== Cyp4f15 Cyp4f15 protein, Mus musculus [Q8VCA4] ==

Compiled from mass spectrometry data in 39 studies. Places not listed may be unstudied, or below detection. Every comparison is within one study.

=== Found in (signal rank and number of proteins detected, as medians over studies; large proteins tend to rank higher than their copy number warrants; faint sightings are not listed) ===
- hepatocytes  no. 1800 of 7100 (2 studies, 1000 to 2600)
- liver  no. 2100 of 5400 (36 studies, middle half 1600 to 2700)
- astrocytes  no. 3700 of 6100 (1 study)
- kidney  no. 6200 of 11000 (1 study)

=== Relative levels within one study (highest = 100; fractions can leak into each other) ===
- liver 100, brain 9, kidney 4
- liver 100, kidney 16, brain 12

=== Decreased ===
- hepatocyte Tsc1 knockout vs wild type — livers of adult female mice after 24 h fasting — 1.3-fold (n=4)
- hepatocyte Tsc1 knockout with RagA GTP vs wild type — livers of adult female mice after 24 h fasting — 1.9-fold (n=4)
- high-fat diet vs regular chow diet, 6 months — liver of Ldlr-deficient mice — 12-fold (n=6)

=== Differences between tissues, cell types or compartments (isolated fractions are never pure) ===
- kidney vs liver, ZT4 — Mus musculus nuclear extract — quantified only in Liver ZT4 (n=3)
- kidney vs liver, ZT7 — Mus musculus nuclear extract — quantified only in Liver ZT7 (n=3)
- kidney vs liver, ZT10 — Mus musculus nuclear extract — quantified only in Liver ZT10 (n=3)
- lobule layer 8 vs lobule layer 1 — hepatocytes sorted by CD73 and E-cadherin from mouse liver — 1.8-fold lower (n=5)
- liver vs brain — Mus musculus — 12-fold higher (n=2)
- liver vs brain — Mus musculus — 8.4-fold higher (n=2)
- lung vs liver, ZT10 — Mus musculus nuclear extract — quantified only in Liver ZT10 (n=3)